PC O-44:2

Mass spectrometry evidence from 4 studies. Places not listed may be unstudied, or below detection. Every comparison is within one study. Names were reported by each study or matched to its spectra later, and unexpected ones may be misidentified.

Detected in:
• bulb (Allium sativum)	1 study
• fruit (Fragaria x ananassa)	1 study
• BT-549 cells (Homo sapiens)	1 study
• MIA PaCa-2 cells (Homo sapiens)	1 study
• leaf (Lactuca sativa)	1 study
• skeletal muscle (Mus musculus)	1 study
• leaf (Ocimum basilicum)	1 study
• fruit (Solanum lycopersicum)	1 study

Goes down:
• ACSL1 siRNA vs non-targeting siRNA, both with vehicle, in human BT-549 breast cancer cells: 1.9× (n=3)